# Proteins in urinary extracellular vesicles from adults with autosomal dominant polycystic kidney disease and stable disease [1-326 of 653]

Extracellular vesicles shed into the urine by cells along the kidney tubule and urinary tract were isolated by differential ultracentrifugation from spot urine of adults with autosomal dominant polycystic kidney disease (ADPKD). A reducing step released vesicles trapped in polymers of uromodulin (Tamm–Horsfall protein). ADPKD is an inherited disorder in which fluid-filled cysts progressively enlarge the kidneys, and these patients were classified as having stable disease rather than rapid progression.

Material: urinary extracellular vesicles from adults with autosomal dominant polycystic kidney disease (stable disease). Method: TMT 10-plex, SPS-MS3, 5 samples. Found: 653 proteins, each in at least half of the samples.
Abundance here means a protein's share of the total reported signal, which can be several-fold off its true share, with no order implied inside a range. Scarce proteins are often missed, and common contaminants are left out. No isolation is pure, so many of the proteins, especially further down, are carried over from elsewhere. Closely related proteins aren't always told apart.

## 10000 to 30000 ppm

| gene | protein |
| --- | --- |
| ACTB | Actin, cytoplasmic 1 |
| ALB | Albumin |
| C3 | Complement C3 |
| C4B | Complement C4-B |
| EZR | Ezrin |
| FGA | Fibrinogen alpha chain |
| LRP2 | Low-density lipoprotein receptor-related protein 2 |
| SEMG1 | Semenogelin-1 |
| SERPINA1 | Isoform of P01009, SERPIN domain-containing protein |
| TF | Serotransferrin |
| UMOD | Uromodulin |

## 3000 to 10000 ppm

| gene name | protein |
| --- | --- |
| A2M | Alpha-2-macroglobulin |
| ABCB1 | ATP-dependent translocase ABCB1 |
| ACP3 | Prostatic acid phosphatase |
| ALDOA | Fructose-bisphosphate aldolase A |
| ALDOB | Isoform of P05062, Fructose-bisphosphate aldolase |
| AMBP | Protein AMBP |
| AMY2A | Pancreatic alpha-amylase |
| ANPEP | Aminopeptidase N |
| ANXA11 | Annexin A11 |
| APOA1 | Apolipoprotein A-I |
| APOA4 | Apolipoprotein A-IV |
| APOE | Apolipoprotein E |
| ASS1 | Argininosuccinate synthase |
| AZGP1 | Zinc-alpha-2-glycoprotein |
| C5 | Complement C5 |
| CHMP4B | Charged multivesicular body protein 4b |
| CLU | Clusterin |
| CNDP2 | Cytosolic non-specific dipeptidase |
| CP | Ceruloplasmin |
| CUBN | Cubilin |
| DPP4 | Dipeptidyl peptidase 4 |
| DSP | Desmoplakin |
| EEF1A1 | Elongation factor 1-alpha 1 |
| EGF | Pro-epidermal growth factor |
| ENO1 | Alpha-enolase |
| ENPEP | Glutamyl aminopeptidase |
| ENSG00000244255 | ENSG00000244255 readthrough, cDNA FLJ55673, highly similar to Complement factor B |
| FCGBP | IgGFc-binding protein |
| FGB | Fibrinogen beta chain |
| FGG | Isoform of P02679, Fibrinogen C-terminal domain-containing protein |
| FN1 | Fibronectin |
| GAPDH | Glyceraldehyde-3-phosphate dehydrogenase |
| GGT1 | Glutathione hydrolase 1 proenzyme |
| GLB1 | Beta-galactosidase |
| GSN | Gelsolin |
| GSTA1 | Glutathione S-transferase A1 |
| H2BC21 | Histone H2B type 2-E |
| HP | Haptoglobin |
| HSP90AA1 | Heat shock protein HSP 90-alpha |
| HSPA1B | Isoform of P0DMV9, Heat shock 70 kDa protein 1B |
| HSPA8 | Isoform of P11142, Heat shock cognate 71 kDa protein |
| IGHA1 | Immunoglobulin heavy constant alpha 1 |
| IGHG1 | Immunoglobulin heavy constant gamma 1 |
| IGHG2 | Immunoglobulin heavy constant gamma 2 |
| IGHM | Immunoglobulin heavy constant mu |
| IGKC | Immunoglobulin kappa constant |
| IST1 | IST1 homolog |
| ITIH4 | Isoform of Q14624, ITIH4 protein |
| KNG1 | Kininogen-1 |
| LDHB | Isoform of P07195, L-lactate dehydrogenase |
| LGALS3BP | Galectin-3-binding protein |
| LTF | Isoform of P02788, Lactotransferrin |
| MAN1A1 | Mannosyl-oligosaccharide 1,2-alpha-mannosidase IA |
| MGAM | Maltase-glucoamylase |
| MME | Neprilysin |
| MSN | Moesin |
| MYH9 | Myosin-9 |
| NHERF1 | Na(+)/H(+) exchange regulatory cofactor NHE-RF1 |
| OLFM4 | Olfactomedin-4 |
| PDCD6IP | Programmed cell death 6-interacting protein |
| PGK1 | Phosphoglycerate kinase 1 |
| PIGR | Polymeric immunoglobulin receptor |
| PKM | Pyruvate kinase PKM |
| PPIA | Peptidyl-prolyl cis-trans isomerase A |
| RPS27A | Isoform of P62979, Ubiquitin-like domain-containing protein |
| SEMG2 | Semenogelin-2 |
| SERPINA5 | Plasma serine protease inhibitor |
| SERPINA7 | Thyroxine-binding globulin |
| SERPINC1 | Antithrombin-III |
| TUBA1C | Isoform of Q9BQE3, Tubulin alpha chain |
| VPS4B | Vacuolar protein sorting-associated protein 4B |

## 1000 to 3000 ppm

| gene | description |
| --- | --- |
| A1BG | Alpha-1B-glycoprotein |
| ABHD14B | Putative protein-lysine deacylase ABHD14B |
| ACE | Angiotensin-converting enzyme |
| ACP2 | Isoform of P11117, Lysosomal acid phosphatase |
| ACTN4 | Alpha-actinin-4 |
| ACY1 | Aminoacylase-1 |
| AHCY | Adenosylhomocysteinase |
| AHSG | Alpha-2-HS-glycoprotein |
| AKR1A1 | Aldo-keto reductase family 1 member A1 |
| AKR1C3 | Isoform of P42330, Aldo_ket_red domain-containing protein |
| ALDH1A1 | Aldehyde dehydrogenase 1A1 |
| ANXA1 | Annexin A1 |
| ANXA2 | Annexin A2 |
| ANXA4 | Annexin A4 |
| ANXA5 | Annexin A5 |
| ANXA6 | Annexin A6 |
| AOC1 | Diamine oxidase [copper-containing] |
| APOB | Apolipoprotein B-100 |
| APOD | Isoform of P05090, Lipocln_cytosolic_FA-bd_dom domain-containing protein |
| AQP2 | Aquaporin-2 |
| ARF3 | ADP-ribosylation factor 3 |
| ARF6 | ADP-ribosylation factor 6 |
| ASAH1 | Isoform of Q13510, Acid ceramidase |
| BAIAP2 | Isoform of Q9UQB8, Brain-specific angiogenesis inhibitor 1-associated protein 2 |
| BASP1 | Brain acid soluble protein 1 |
| BGN | Biglycan |
| BHMT | Betaine--homocysteine S-methyltransferase 1 |
| BROX | BRO1 domain-containing protein BROX |
| C7 | Complement component C7 |
| C9 | Complement component C9 |
| CA2 | Carbonic anhydrase 2 |
| CAB39 | Isoform of Q9Y376, Calcium-binding protein 39 |
| CAPN7 | Calpain-7 |
| CD14 | Monocyte differentiation antigen CD14 |
| CD2AP | CD2-associated protein |
| CD9 | CD9 antigen |
| CETP | Cholesteryl ester transfer protein |
| CFH | Complement factor H |
| CFL1 | Isoform of P23528, ADF-H domain-containing protein |
| CHMP1B | Charged multivesicular body protein 1b |
| CHMP2A | Charged multivesicular body protein 2a |
| CHMP2B | Charged multivesicular body protein 2b |
| CHMP5 | Charged multivesicular body protein 5 |
| CMBL | Carboxymethylenebutenolidase homolog |
| CNP | 2',3'-cyclic-nucleotide 3'-phosphodiesterase |
| COL6A1 | Isoform of P12109, Collagen alpha-1(VI) chain |
| CPVL | Probable serine carboxypeptidase CPVL |
| DPEP1 | Dipeptidase 1 |
| DPP7 | Dipeptidyl peptidase 2 |
| EHD1 | Isoform of Q9H4M9, EH domain-containing protein 1 |
| EHD4 | EH domain-containing protein 4 |
| ENSG00000250644 | ENSG00000250644 readthrough, Peptidase A1 domain-containing protein |
| EPS8L2 | Isoform of Q9H6S3, Epidermal growth factor receptor kinase substrate 8-like protein 2 |
| FBP1 | Fructose-1,6-bisphosphatase 1 |
| FGL2 | Fibroleukin |
| FTH1 | Ferritin heavy chain |
| FTL | Ferritin light chain |
| GC | Isoform of P02774, Vitamin D-binding protein |
| GDI2 | Rab GDP dissociation inhibitor beta |
| GGH | Gamma-glutamyl hydrolase |
| GM2A | Ganglioside GM2 activator |
| GNAS | Guanine nucleotide-binding protein G(s) subunit alpha isoforms XLas |
| GNS | N-acetylglucosamine-6-sulfatase |
| GPI | Glucose-6-phosphate isomerase |
| GPRC5C | G-protein coupled receptor family C group 5 member C |
| GSTM3 | Glutathione S-transferase Mu 3 |
| GUSB | Beta-glucuronidase |
| H1-3 | Histone H1.3 |
| H1-4 | Histone H1.4 |
| H1-5 | Histone H1.5 |
| H2AX | Histone H2AX |
| H3-3A | Histone H3.3 |
| H4C1 | Histone H4 |
| HBA1 | Hemoglobin subunit alpha |
| HBB | Hemoglobin subunit beta |
| HPX | Hemopexin |
| HRG | Histidine-rich glycoprotein |
| HSP90AB1 | Heat shock protein HSP 90-beta |
| HSPB1 | Heat shock protein beta-1 |
| HSPG2 | Basement membrane-specific heparan sulfate proteoglycan core protein |
| IDH1 | Isocitrate dehydrogenase [NADP] cytoplasmic |
| IGFALS | Insulin-like growth factor-binding protein complex acid labile subunit |
| IGLC2 | Immunoglobulin lambda constant 2 |
| IGLC7 | Isoform of A0M8Q6, Ig-like domain-containing protein |
| IGLL5 | Isoform of B9A064, Ig-like domain-containing protein |
| IQGAP1 | Ras GTPase-activating-like protein IQGAP1 |
| ITIH2 | Inter-alpha-trypsin inhibitor heavy chain H2 |
| LCP1 | Plastin-2 |
| LDHA | L-lactate dehydrogenase A chain |
| LMAN2 | Isoform of Q12907, L-type lectin-like domain-containing protein |
| LRG1 | Leucine-rich alpha-2-glycoprotein |
| MASP2 | Mannan-binding lectin serine protease 2 |
| MB | Isoform of P02144, Myoglobin |
| MDH1 | Isoform of P40925, Malate dehydrogenase, cytoplasmic |
| MPST | 3-mercaptopyruvate sulfurtransferase |
| MUC1 | Mucin-1 |
| MYO1C | Unconventional myosin-Ic |
| NAGLU | Alpha-N-acetylglucosaminidase |
| NID1 | Nidogen-1 |
| NME1-NME2 | Isoform of P22392, NME1-NME2 readthrough |
| PDZK1 | Na(+)/H(+) exchange regulatory cofactor NHE-RF3 |
| PEBP1 | Phosphatidylethanolamine-binding protein 1 |
| PFN1 | Profilin-1 |
| PGD | 6-phosphogluconate dehydrogenase, decarboxylating |
| PLAU | Urokinase-type plasminogen activator |
| PLG | Plasminogen |
| PPL | Isoform of O60437, SH3 domain-containing protein |
| PRCP | Lysosomal Pro-X carboxypeptidase |
| PRDX1 | Peroxiredoxin-1 |
| PRDX6 | Peroxiredoxin-6 |
| PROM1 | Prominin-1 |
| PSMA1 | Proteasome subunit alpha type-1 |
| PTGR1 | Prostaglandin reductase 1 |
| RAB10 | Ras-related protein Rab-10 |
| RAB11A | Ras-related protein Rab-11A |
| RAB35 | Isoform of Q15286, Ras-related protein Rab-35 |
| RAB5C | Ras-related protein Rab-5C |
| RAB7A | Ras-related protein Rab-7a |
| RALA | Ras-related protein Ral-A |
| RAP1B | Ras-related protein Rap-1b |
| RDX | Isoform of P35241, FERM domain-containing protein |
| RHOA | Transforming protein RhoA |
| S100A6 | Protein S100-A6 |
| S100A8 | Protein S100-A8 |
| S100A9 | Protein S100-A9 |
| SDC4 | Syndecan-4 |
| SDCBP | Isoform of O00560, Syndecan binding protein (Syntenin), isoform CRA_a |
| SERPINA3 | Alpha-1-antichymotrypsin |
| SERPINA4 | Kallistatin |
| SERPINA6 | Corticosteroid-binding globulin |
| SERPIND1 | Heparin cofactor 2 |
| SERPINF1 | Pigment epithelium-derived factor |
| SLC12A1 | Isoform of Q13621, Solute carrier family 12 member 1 |
| SLC12A3 | Solute carrier family 12 member 3 |
| SLC2A5 | Solute carrier family 2, facilitated glucose transporter member 5 |
| SLC44A4 | Isoform of Q53GD3, Choline transporter-like protein 4 |
| SMIM22 | Isoform of K7EJ46, Small integral membrane protein 22 |
| TKT | Isoform of P29401, Transket_pyr domain-containing protein |
| TPI1 | Triosephosphate isomerase |
| TSG101 | Isoform of Q99816, Tumor susceptibility gene 101 protein |
| VASN | Vasorin |
| VPS4A | Vacuolar protein sorting-associated protein 4A |
| VTN | Vitronectin |
| YWHAG | 14-3-3 protein gamma |
| YWHAZ | 14-3-3 protein zeta/delta |
| Z9Z003 |  |
| Z9Z049 | [CONT] Q3SZ57 SWISS-PROT:Q3SZ57 (Bos taurus) Alpha-fetoprotein precursor |
| Z9Z098 |  |
| ZG16B | Isoform of Q96DA0, Jacalin-type lectin domain-containing protein |

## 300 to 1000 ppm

| gene | name |
| --- | --- |
| A2ML1 | Alpha-2-macroglobulin-like protein 1 |
| ACE2 | Angiotensin-converting enzyme 2 |
| ACLY | ATP-citrate synthase |
| ACO1 | Cytoplasmic aconitate hydratase |
| AGT | Angiotensinogen |
| AHNAK | Neuroblast differentiation-associated protein AHNAK |
| AKAP12 | A-kinase anchor protein 12 |
| ANGPTL2 | Angiopoietin-related protein 2 |
| ANXA7 | Annexin A7 |
| ARPC4 | Actin-related protein 2/3 complex subunit 4 |
| ATP1A1 | Sodium/potassium-transporting ATPase subunit alpha-1 |
| ATP1B1 | Sodium/potassium-transporting ATPase subunit beta-1 |
| ATP6V1A | V-type proton ATPase catalytic subunit A |
| ATRN | Attractin |
| B2M | Beta-2-microglobulin |
| BHMT2 | S-methylmethionine--homocysteine S-methyltransferase BHMT2 |
| C11orf54 | Isoform of Q9H0W9, DUF1907 domain-containing protein |
| C8B | Complement component C8 beta chain |
| CA1 | Isoform of P00915, Alpha-carbonic anhydrase domain-containing protein |
| CANX | Calnexin |
| CAP1 | Adenylyl cyclase-associated protein 1 |
| CAPN1 | Calpain-1 catalytic subunit |
| CAPN5 | Calpain-5 |
| CAPZB | Isoform of P47756, F-actin-capping protein subunit beta |
| CBR1 | Carbonyl reductase [NADPH] 1 |
| CCT4 | T-complex protein 1 subunit delta |
| CCT6A | T-complex protein 1 subunit zeta |
| CKB | Creatine kinase B-type |
| CLIC1 | Chloride intracellular channel protein 1 |
| CLIC4 | Chloride intracellular channel protein 4 |
| COL15A1 | Isoform of P39059, LAM_G_DOMAIN domain-containing protein |
| CPE | Isoform of P16870, Peptidase_M14 domain-containing protein |
| CRYAB | Isoform of P02511, SHSP domain-containing protein |
| CTSA | Lysosomal protective protein |
| CTSC | Dipeptidyl peptidase 1 |
| DDAH2 | Putative hydrolase DDAH2 |
| DNAJC5 | DnaJ homolog subfamily C member 5 |
| DYNC1H1 | Cytoplasmic dynein 1 heavy chain 1 |
| EEF2 | Elongation factor 2 |
| EFEMP1 | Isoform of Q12805, EGF-containing fibulin-like extracellular matrix protein 1 |
| EPS8 | Epidermal growth factor receptor kinase substrate 8 |
| EVPL | Isoform of Q92817, SH3 domain-containing protein |
| F2 | Prothrombin |
| FOLH1 | Glutamate carboxypeptidase 2 |
| FRK | Tyrosine-protein kinase FRK |
| FTCD | Isoform of O95954, Formimidoyltransferase-cyclodeaminase |
| GNA13 | Guanine nucleotide-binding protein subunit alpha-13 |
| GNB4 | Guanine nucleotide-binding protein subunit beta-4 |
| GOT1 | Aspartate aminotransferase, cytoplasmic |
| GPRC5B | G-protein coupled receptor family C group 5 member B |
| IGHV1-69 | Immunoglobulin heavy variable 1-69 |
| ITIH1 | Inter-alpha-trypsin inhibitor heavy chain H1 |
| KIF12 | Isoform of Q96FN5, Kinesin-like protein |
| LAMP1 | Lysosome-associated membrane glycoprotein 1 |
| LGALS3 | Galectin-3 |
| LGALS7 | Galectin-7 |
| MARCKS | Myristoylated alanine-rich C-kinase substrate |
| MVB12A | Multivesicular body subunit 12A |
| MVP | Major vault protein |
| MXRA8 | Matrix remodeling-associated protein 8 |
| MYO6 | Isoform of Q9UM54, Unconventional myosin-VI |
| MYOC | Myocilin |
| NAPSA | Napsin-A |
| NPEPPS | Isoform of P55786, Aminopeptidase |
| PARK7 | Isoform of Q99497, DJ-1_PfpI domain-containing protein |
| PDZK1IP1 | PDZK1-interacting protein 1 |
| PGAM1 | Phosphoglycerate mutase 1 |
| PGLS | 6-phosphogluconolactonase |
| PNP | Purine nucleoside phosphorylase |
| PODXL | Podocalyxin |
| PRDX5 | Peroxiredoxin-5, mitochondrial |
| PRKAR2A | cAMP-dependent protein kinase type II-alpha regulatory subunit |
| PROZ | Vitamin K-dependent protein Z |
| PTGDS | Prostaglandin-H2 D-isomerase |
| RALB | Ras-related protein Ral-B |
| RPL31 | Isoform of P62899, 60S ribosomal protein L31 |
| SERPING1 | Isoform of P05155, SERPIN domain-containing protein |
| SHMT1 | Serine hydroxymethyltransferase, cytosolic |
| SLC26A4 | Pendrin |
| SLC44A2 | Choline transporter-like protein 2 |
| SMIM24 | Small integral membrane protein 24 |
| SORD | Sorbitol dehydrogenase |
| STOM | Stomatin |
| TGM4 | Protein-glutamine gamma-glutamyltransferase 4 |
| THY1 | Isoform of P04216, Ig-like domain-containing protein |
| TKFC | Triokinase/FMN cyclase |
| TMPRSS2 | Isoform of O15393, Transmembrane protease serine 2 |
| TPP1 | Tripeptidyl-peptidase 1 |
| TXN | Thioredoxin |
| UBA1 | Ubiquitin-like modifier-activating enzyme 1 |
| UBE2N | Isoform of P61088, UBIQUITIN_CONJUGAT_2 domain-containing protein |
| UPK1A | Uroplakin-1a |
| VCP | Transitional endoplasmic reticulum ATPase |
| VDAC1 | Non-selective voltage-gated ion channel VDAC1 |
| VPS37D | Vacuolar protein sorting-associated protein 37D |

Proximal tubule brush-border and endocytic proteins such as megalin (LRP2), cubilin, aminopeptidase N and neprilysin rank high, alongside the vesicle-biogenesis protein ALIX (PDCD6IP) and uromodulin from the thick ascending limb. Plasma proteins, including complement C3, albumin, fibrinogen and immunoglobulins, are also prominent, as is usual for vesicle pellets from urine. Semenogelins reflect seminal fluid in urine from male donors.